# Rattus norvegicus Map3k21 Mitogen-activated protein kinase kinase kinase

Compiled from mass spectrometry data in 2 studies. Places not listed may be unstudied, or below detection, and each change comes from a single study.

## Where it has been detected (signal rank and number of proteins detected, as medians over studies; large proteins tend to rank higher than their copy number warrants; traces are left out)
* astrocytes — no. 1700 of 3700 (1 study)
* Sertoli cells — no. 2200 of 4400 (1 study)
* spermatocytes — no. 2900 of 4300 (1 study)